## PLEOSDRAFT_1114460 TcdB_toxin_midN domain-containing protein in Pleurotus ostreatus

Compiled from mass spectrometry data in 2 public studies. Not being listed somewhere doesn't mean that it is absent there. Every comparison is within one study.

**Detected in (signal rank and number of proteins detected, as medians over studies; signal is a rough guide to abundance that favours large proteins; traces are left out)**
- cultured cells — rank 1000 of 3500 (2 studies, 740 to 1300)

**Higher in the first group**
- xylose only vs glucose only as carbon source — Pleurotus ostreatus mycelium grown in submerged culture — 3.7× (n=2)

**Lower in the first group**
- 30% glucose/70% xylose vs glucose only as carbon source — Pleurotus ostreatus mycelium grown in submerged culture — 1.7× (n=2)